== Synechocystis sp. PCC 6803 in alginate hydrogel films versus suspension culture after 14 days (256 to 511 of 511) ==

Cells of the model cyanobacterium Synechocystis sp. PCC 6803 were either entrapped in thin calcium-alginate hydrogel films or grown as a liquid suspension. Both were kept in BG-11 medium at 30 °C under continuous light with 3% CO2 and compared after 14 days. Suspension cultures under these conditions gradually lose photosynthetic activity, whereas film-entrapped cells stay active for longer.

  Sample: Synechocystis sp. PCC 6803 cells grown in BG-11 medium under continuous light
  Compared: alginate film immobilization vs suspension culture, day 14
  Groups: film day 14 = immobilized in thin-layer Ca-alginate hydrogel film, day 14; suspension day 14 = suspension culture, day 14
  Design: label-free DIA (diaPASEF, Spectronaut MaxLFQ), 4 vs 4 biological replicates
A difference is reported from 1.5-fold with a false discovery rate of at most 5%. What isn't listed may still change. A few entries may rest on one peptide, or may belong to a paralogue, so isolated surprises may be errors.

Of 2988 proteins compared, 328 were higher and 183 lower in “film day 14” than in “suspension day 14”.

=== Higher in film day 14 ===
  Membrane bound protein LytR (lytR) — 2.1-fold, 4/4 agree
  Iron-regulated protein (frpC) — 2.1-fold, 4/4 agree
  Sll1882 protein (sll1882) — 2.1-fold, 4/4 agree
  Sll0394 protein (sll0394) — 2-fold, 4/4 agree
  Sll5061 protein (sll5061) — 2-fold, 4/4 agree
  Sll0858 protein (sll0858) — 2-fold, 4/4 agree
  CRISPR type III-associated protein domain-containing protein (sll7066) — 2-fold, 4/4 agree
  Ssl2069 protein (ssl2069) — 2-fold, 4/4 agree
  Probable membrane transporter protein (slr1262) — 2-fold, 4/4 agree
  Iron utilization protein (hitB) — 2-fold, 4/4 agree
  CRISPR type III-associated protein domain-containing protein (sll7065) — 2-fold, 4/4 agree
  PatA subfamily (sll1291) — 2-fold, 4/4 agree
  Sll0536 protein (sll0536) — 2-fold, 4/4 agree
  Uncharacterized WD repeat-containing protein sll1491 (sll1491) — 2-fold, 4/4 agree
  Bacterioferritin BfrB (bfrB) — 2-fold, 4/4 agree
  Slr1070 protein (slr1070) — 2-fold, 4/4 agree
  Slr1241 protein (slr1241) — 2-fold, 4/4 agree
  Slr2101 protein (slr2101) — 2-fold, 4/4 agree
  (R)-citramalate synthase (cimA) — 2-fold, 4/4 agree
  Slr1127 protein (slr1127) — 2-fold, 4/4 agree
  Slr2004 protein (slr2004) — 2-fold, 4/4 agree
  Slr0061 protein (slr0061) — 2-fold, 4/4 agree
  Slr1944 protein (slr1944) — 2-fold, 4/4 agree
  Slr0157 protein (slr0157) — 2-fold, 4/4 agree
  Slr0105 protein (slr0105) — 2-fold, 4/4 agree
  Bacterial ferritin (bfrA) — 2-fold, 4/4 agree
  Slr1913 protein (slr1913) — 2-fold, 4/4 agree
  Sll1162 protein (sll1162) — 1.9-fold, 4/4 agree
  Iron uptake protein A1 (futA1) — 1.9-fold, 4/4 agree
  Uncharacterized protein (ssr5009) — 1.9-fold, 4/4 agree
  DNR protein (slr0449) — 1.9-fold, 4/4 agree
  Probable peptidoglycan glycosyltransferase FtsW (ftsW) — 1.9-fold, 4/4 agree
  Holin (sll7070) — 1.9-fold, 4/4 agree
  Uncharacterized protein sll0720 (sll0720) — 1.9-fold, 4/4 agree
  Quinolinate synthase (nadA) — 1.9-fold, 4/4 agree
  Large ribosomal subunit assembly factor BipA (bipA) — 1.9-fold, 4/4 agree
  Sulfotransferase (sll5046) — 1.9-fold, 4/4 agree
  Slr0058 protein (slr0058) — 1.9-fold, 4/4 agree
  C4-dicarboxylase binding protein (dctP) — 1.9-fold, 4/4 agree
  Sll0301 protein (sll0301) — 1.9-fold, 4/4 agree
  Slr6012 protein (slr6012) — 1.9-fold, 4/4 agree
  Slr2015 protein (slr2015) — 1.9-fold, 4/4 agree
  Glutamate--ammonia ligase (glnN) — 1.9-fold, 4/4 agree
  ATP-dependent Clp protease adapter protein ClpS (clpS) — 1.9-fold, 4/4 agree
  Uncharacterized protein (slr7026) — 1.9-fold, 4/4 agree
  Protein-export membrane protein SecG (ycf47) — 1.9-fold, 4/4 agree
  Slr6013 protein (slr6013) — 1.9-fold, 4/4 agree
  Aspartate transaminase (sll0938) — 1.9-fold, 4/4 agree
  Slr2017 protein (slr2017) — 1.8-fold, 4/4 agree
  6-carboxy-5,6,7,8-tetrahydropterin synthase (queD) — 1.8-fold, 4/4 agree
  Cytochrome b6/f complex iron-sulfur subunit (petC) — 1.8-fold, 4/4 agree
  Slr1773 protein (slr1773) — 1.8-fold, 4/4 agree
  Sll1271 protein (sll1271) — 1.8-fold, 4/4 agree
  1-deoxy-D-xylulose-5-phosphate synthase (dxs) — 1.8-fold, 4/4 agree
  Lipoyl synthase 2 (lipA2) — 1.8-fold, 4/4 agree
  Slr0590 protein (slr0590) — 1.8-fold, 4/4 agree
  Sll1570 protein (sll1570) — 1.8-fold, 4/4 agree
  Slr1150 protein (slr1150) — 1.8-fold, 4/4 agree
  Sll0354 protein (sll0354) — 1.8-fold, 4/4 agree
  Sll0867 protein (sll0867) — 1.8-fold, 4/4 agree
  Slr6014 protein (slr6014) — 1.8-fold, 4/4 agree
  Glycerol-3-phosphate dehydrogenase (glpD) — 1.8-fold, 4/4 agree
  Slr6015 protein (slr6015) — 1.8-fold, 4/4 agree
  Ribonucleoside-diphosphate reductase subunit beta (slr0591) — 1.8-fold, 4/4 agree
  Sll0775 protein (sll0775) — 1.8-fold, 4/4 agree
  NAD(P)H-quinone oxidoreductase subunit K 2 (ndhK2) — 1.8-fold, 4/4 agree
  Slr1272 protein (slr1272) — 1.8-fold, 4/4 agree
  Sll1150 protein (sll1150) — 1.8-fold, 4/4 agree
  Sll0141 protein (sll0141) — 1.8-fold, 4/4 agree
  RNA polymerase sigma-37 (rpoF) — 1.8-fold, 4/4 agree
  Slr0801 protein (slr0801) — 1.8-fold, 4/4 agree
  Probable branched-chain-amino-acid aminotransferase (ilvE) — 1.8-fold, 4/4 agree
  Sll1892 protein (sll1892) — 1.8-fold, 4/4 agree
  Sll0871 protein (sll0871) — 1.8-fold, 4/4 agree
  Uncharacterized protein ssr0761 (ssr0761) — 1.8-fold, 4/4 agree
  Potential NAD-reducing hydrogenase subunit (sll1220) — 1.8-fold, 4/4 agree
  Slr2008 protein (slr2008) — 1.8-fold, 4/4 agree
  Slr2025 protein (slr2025) — 1.7-fold, 4/4 agree
  Delta(24)-sterol C-methyltransferase (erg6) — 1.7-fold, 4/4 agree
  Ferric uptake regulation protein (fur) — 1.7-fold, 4/4 agree
  Sll0630 protein (sll0630) — 1.7-fold, 4/4 agree
  Slr1591 protein (slr1591) — 1.7-fold, 4/4 agree
  Sll0444 protein (sll0444) — 1.7-fold, 4/4 agree
  Slr1135 protein (slr1135) — 1.7-fold, 4/4 agree
  Slr1920 protein (slr1920) — 1.7-fold, 4/4 agree
  Probable phosphoketolase (slr0453) — 1.7-fold, 4/4 agree
  Serine/threonine-protein kinase D (spkD) — 1.7-fold, 4/4 agree
  Slr1799 protein (slr1799) — 1.7-fold, 4/4 agree
  Slr6107 protein (slr6107) — 1.7-fold, 4/4 agree
  Uncharacterized protein (sll5128) — 1.7-fold, 4/4 agree
  Ssr3409 protein (ssr3409) — 1.7-fold, 3/3 agree
  Nicotinamide phosphoribosyltransferase (slr0788) — 1.7-fold, 4/4 agree
  Uncharacterized membrane protein slr0232 (slr0232) — 1.7-fold, 4/4 agree
  Sll0595 protein (sll0595) — 1.7-fold, 4/4 agree
  Methionine aminopeptidase C (sll0555) — 1.7-fold, 4/4 agree
  Beta-monoglucosyldiacylglycerol synthase (sll1377) — 1.7-fold, 4/4 agree
  Sll0723 protein (sll0723) — 1.7-fold, 4/4 agree
  Hydrogenase large subunit (hoxH) — 1.7-fold, 4/4 agree
  Slr1431 protein (slr1431) — 1.7-fold, 4/4 agree
  Sll0588 protein (sll0588) — 1.7-fold, 4/4 agree
  Extracellular nuclease (nucH) — 1.7-fold, 4/4 agree
  Slr1461 protein (slr1461) — 1.7-fold, 4/4 agree
  Sll1898 protein (sll1898) — 1.7-fold, 4/4 agree
  Slr1396 protein (slr1396) — 1.7-fold, 4/4 agree
  histidine kinase (slr6001) — 1.7-fold, 4/4 agree
  Sll1486 protein (sll1486) — 1.7-fold, 4/4 agree
  Cation-transporting ATPase pma1 (pma1) — 1.7-fold, 4/4 agree
  Sll0645 protein (sll0645) — 1.7-fold, 4/4 agree
  Slr1407 protein (slr1407) — 1.7-fold, 4/4 agree
  Slr8030 protein (slr8030) — 1.7-fold, 4/4 agree
  Sll1071 protein (sll1071) — 1.7-fold, 4/4 agree
  Slr2016 protein (slr2016) — 1.7-fold, 4/4 agree
  Sll0064 protein (sll0064) — 1.7-fold, 4/4 agree
  Uncharacterized protein slr1417 (slr1417) — 1.7-fold, 4/4 agree
  Slr1614 protein (slr1614) — 1.7-fold, 4/4 agree
  Uncharacterized protein (sll7090) — 1.7-fold, 4/4 agree
  Slr0643 protein (slr0643) — 1.7-fold, 4/4 agree
  HlyD family of secretion proteins (hlyD) — 1.7-fold, 4/4 agree
  Probable thylakoid lumen protein sll0997 (sll0997) — 1.7-fold, 4/4 agree
  Sll1089 protein (sll1089) — 1.7-fold, 4/4 agree
  Slr0106 protein (slr0106) — 1.7-fold, 4/4 agree
  ABC transporter (slr1735) — 1.7-fold, 4/4 agree
  Sll0564 protein (sll0564) — 1.6-fold, 4/4 agree
  Uncharacterized protein slr1290 (slr1290) — 1.6-fold, 4/4 agree
  33 kDa chaperonin (hslO) — 1.6-fold, 4/4 agree
  ABC transporter (slr0615) — 1.6-fold, 4/4 agree
  Slr1772 protein (slr1772) — 1.6-fold, 4/4 agree
  Heat-inducible transcription repressor HrcA (hrcA) — 1.6-fold, 4/4 agree
  Slr2018 protein (slr2018) — 1.6-fold, 4/4 agree
  CRISPR type III-associated protein domain-containing protein (sll7087) — 1.6-fold, 4/4 agree
  Slr0765 protein (slr0765) — 1.6-fold, 4/4 agree
  Slr0699 protein (slr0699) — 1.6-fold, 4/4 agree
  Sll0183 protein (sll0183) — 1.6-fold, 4/4 agree
  Uncharacterized protein (sll7086) — 1.6-fold, 4/4 agree
  Sll0843 protein (sll0843) — 1.6-fold, 4/4 agree
  Slr0686 protein (slr0686) — 1.6-fold, 4/4 agree
  Phytochrome-like protein cph2 (cph2) — 1.6-fold, 4/4 agree
  Sll6054 protein (sll6054) — 1.6-fold, 4/4 agree
  Sll5097 protein (sll5097) — 1.6-fold, 4/4 agree
  ABC transporter (slr1149) — 1.6-fold, 4/4 agree
  Peptide methionine sulfoxide reductase MsrA 2 (msrA2) — 1.6-fold, 4/4 agree
  Sll0314 protein (sll0314) — 1.6-fold, 4/4 agree
  Slr2078 protein (slr2078) — 1.6-fold, 4/4 agree
  Glutamine-binding periplasmic protein/glutamine transport system permease protein (glnH/glnP) — 1.6-fold, 4/4 agree
  Ssr1853 protein (ssr1853) — 1.6-fold, 4/4 agree
  Hydrogenase maturation factor HypC (hypC) — 1.6-fold, 4/4 agree
  Sll1507 protein (sll1507) — 1.6-fold, 4/4 agree
  Sll0266 protein (sll0266) — 1.6-fold, 4/4 agree
  Probable guanosine-3',5'-bis(diphosphate) 3'-pyrophosphohydrolase (spoT) — 1.6-fold, 4/4 agree
  Pilin biogenesis protein (pilC) — 1.6-fold, 4/4 agree
  Slr0121 protein (slr0121) — 1.6-fold, 4/4 agree
  Processing protease (sll2008) — 1.6-fold, 4/4 agree
  Slr2010 protein (slr2010) — 1.6-fold, 4/4 agree
  tRNA uridine 5-carboxymethylaminomethyl modification enzyme MnmG (mnmG) — 1.6-fold, 4/4 agree
  Sll1488 protein (sll1488) — 1.6-fold, 4/4 agree
  Diacylglycerol kinase (dgkA) — 1.6-fold, 4/4 agree
  Serine acetyltransferase (cysE) — 1.6-fold, 4/4 agree
  PilJ protein (pilJ) — 1.6-fold, 4/4 agree
  Phytochrome-like protein Cph1 (cph1) — 1.6-fold, 4/4 agree
  Slr5017 protein (slr5017) — 1.6-fold, 4/4 agree
  Slr0981 protein (slr0981) — 1.6-fold, 4/4 agree
  Sll1084 protein (sll1084) — 1.6-fold, 4/4 agree
  Penicillin-binding protein (ftsI) — 1.6-fold, 4/4 agree
  Slr1470 protein (slr1470) — 1.6-fold, 4/4 agree
  Sensory transduction protein RegX3 (slr0081) — 1.6-fold, 4/4 agree
  OmpR subfamily (sll1330) — 1.6-fold, 4/4 agree
  Uncharacterized protein slr0889 (slr0889) — 1.6-fold, 4/4 agree
  Slr6016 protein (slr6016) — 1.6-fold, 4/4 agree
  Slr1971 protein (slr1971) — 1.5-fold, 4/4 agree
  Hydrogenase isoenzymes formation protein HypD (hypD) — 1.5-fold, 4/4 agree
  Glyceraldehyde-3-phosphate dehydrogenase 1 (gap1) — 1.5-fold, 4/4 agree
  Sll6053 protein (sll6053) — 1.5-fold, 4/4 agree
  Peroxiredoxin sll1621 (sll1621) — 1.5-fold, 4/4 agree
  Circadian input-output histidine kinase CikA (slr2098) — 1.5-fold, 4/4 agree
  Slr1687 protein (slr1687) — 1.5-fold, 4/4 agree
  Bifunctional NMN adenylyltransferase/Nudix hydrolase (slr0787) — 1.5-fold, 4/4 agree
  Cytochrome oxidase d subunit I (cydA) — 1.5-fold, 4/4 agree
  histidine kinase (ETR1) — 1.5-fold, 4/4 agree
  Sll1429 protein (sll1429) — 1.5-fold, 4/4 agree
  Slr1276 protein (slr1276) — 1.5-fold, 4/4 agree
  Slr1084 protein (slr1084) — 1.5-fold, 4/4 agree
  histidine kinase (sll0094) — 1.5-fold, 4/4 agree
  Sll0995 protein (sll0995) — 1.5-fold, 4/4 agree
  Slr0841 protein (slr0841) — 1.5-fold, 4/4 agree
  Osmoprotective compounds-binding protein GgtB (ggtB) — 1.5-fold, 4/4 agree
  Sll1837 protein (sll1837) — 1.5-fold, 4/4 agree
  Slr1275 protein (slr1275) — 1.5-fold, 4/4 agree
  Ycf20-like protein (sll1509) — 1.5-fold, 4/4 agree
  AAA+ ATPase domain-containing protein (sll5083) — 1.5-fold, 4/4 agree
  CRISPR type III-associated protein domain-containing protein (sll7085) — 1.5-fold, 4/4 agree
  PxcA-like protein (pxcL) — 1.5-fold, 4/4 agree
  Precorrin methylase (cbiF) — 1.5-fold, 4/4 agree
  Virginiamycin B lyase (sll0173) — 1.5-fold, 4/4 agree
  Uncharacterized methyltransferase sll1242 (sll1242) — 1.5-fold, 4/4 agree
  Protein FLAP1 homolog A (flpA) — 1.5-fold, 4/4 agree
  Slr1895 protein (slr1895) — 1.5-fold, 4/4 agree
  General secretion pathway protein F (gspF) — 1.5-fold, 4/4 agree
  Slr0439 protein (slr0439) — 1.5-fold, 4/4 agree
  Slr1173 protein (slr1173) — 1.5-fold, 4/4 agree
  Hydrogenase subunit (hoxU) — 1.5-fold, 4/4 agree

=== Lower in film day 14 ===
  Slr1557 protein (slr1557) — 1.7-fold, 4/4 agree
  Slr1956 protein (slr1956) — 1.7-fold, 4/4 agree
  Thiamine-monophosphate kinase (thiL) — 1.7-fold, 4/4 agree
  Sll0549 protein (sll0549) — 1.7-fold, 4/4 agree
  Chaperonin GroEL 2 (groEL2) — 1.7-fold, 4/4 agree
  Slr7037 protein (slr7037) — 1.6-fold, 4/4 agree
  Slr2080 protein (slr2080) — 1.6-fold, 4/4 agree
  LPS glycosyltransferase IcsA (icsA) — 1.6-fold, 4/4 agree
  Slr0299 protein (slr0299) — 1.6-fold, 4/4 agree
  Coenzyme A biosynthesis bifunctional protein CoaBC (coaBC) — 1.6-fold, 4/4 agree
  UDP-N-acetylmuramoylalanine--D-glutamate ligase (murD) — 1.6-fold, 4/4 agree
  Slr0476 protein (slr0476) — 1.6-fold, 4/4 agree
  Slr0579 protein (slr0579) — 1.6-fold, 4/4 agree
  Slr1122 protein (slr1122) — 1.6-fold, 4/4 agree
  Sll0540 protein (sll0540) — 1.6-fold, 4/4 agree
  Slr1258 protein (slr1258) — 1.6-fold, 4/4 agree
  Hydroxyacylglutathione hydrolase (gloB) — 1.6-fold, 4/4 agree
  Slr1583 protein (slr1583) — 1.6-fold, 4/4 agree
  Ribonuclease E (rne) — 1.6-fold, 4/4 agree
  Sll0742 protein (sll0742) — 1.6-fold, 4/4 agree
  Heme chaperone HemW (hemW) — 1.6-fold, 4/4 agree
  Ssr1391 protein (ssr1391) — 1.6-fold, 4/4 agree
  Uncharacterized protein slr1717 (slr1717) — 1.6-fold, 4/4 agree
  Cell division protein SepF (sepF) — 1.6-fold, 4/4 agree
  Uncharacterized protein slr1261 (slr1261) — 1.6-fold, 4/4 agree
  tRNA threonylcarbamoyladenosine biosynthesis protein TsaE (tsaE) — 1.6-fold, 4/4 agree
  tRNA N6-adenosine threonylcarbamoyltransferase (tsaD) — 1.6-fold, 4/4 agree
  Slr5101 protein (slr5101) — 1.6-fold, 4/4 agree
  Slr0384 protein (slr0384) — 1.6-fold, 4/4 agree
  Endonuclease (slr0915) — 1.6-fold, 4/4 agree
  Ribonuclease 3 1 (rnc1) — 1.6-fold, 4/4 agree
  Ycf40 protein (ycf40) — 1.6-fold, 4/4 agree
  Ssr2781 protein (ssr2781) — 1.6-fold, 4/4 agree
  Small ribosomal subunit biogenesis GTPase RsgA (rsgA) — 1.5-fold, 4/4 agree
  UvrABC system protein A (uvrA) — 1.5-fold, 4/4 agree
  Slr1437 protein (slr1437) — 1.5-fold, 4/4 agree
  Sll1062 protein (sll1062) — 1.5-fold, 4/4 agree
  Ribulose bisphosphate carboxylase small subunit (cbbS) — 1.5-fold, 4/4 agree
  Carbonic anhydrase (ccaA) — 1.5-fold, 4/4 agree
  Sll1884 protein (sll1884) — 1.5-fold, 4/4 agree
  Sll0702 protein (sll0702) — 1.5-fold, 4/4 agree
  Ssl1707 protein (ssl1707) — 1.5-fold, 4/4 agree
  Slr7097 protein (slr7097) — 1.5-fold, 4/4 agree
  Sll1969 protein (sll1969) — 1.5-fold, 4/4 agree
  Glucosyl-3-phosphoglycerate synthase (slr2120) — 1.5-fold, 4/4 agree
  ATP-dependent 6-phosphofructokinase 2 (pfkA2) — 1.5-fold, 4/4 agree
  Slr1752 protein (slr1752) — 1.5-fold, 4/4 agree
  Small ribosomal subunit protein bS20 (rpsT) — 1.5-fold, 4/4 agree
  Sll1582 protein (sll1582) — 1.5-fold, 4/4 agree
  Slr0921 protein (slr0921) — 1.5-fold, 4/4 agree
  CobW protein (cobW) — 1.5-fold, 4/4 agree
  S-adenosylmethionine synthase (metK) — 1.5-fold, 4/4 agree
  GTPase Der (der) — 1.5-fold, 4/4 agree
  Slr0816 protein (slr0816) — 1.5-fold, 4/4 agree
  Probable small ribosomal subunit protein cS23 (slr0923) — 1.5-fold, 4/4 agree
  tRNA-dihydrouridine(20/20a) synthase (dus2) — 1.5-fold, 4/4 agree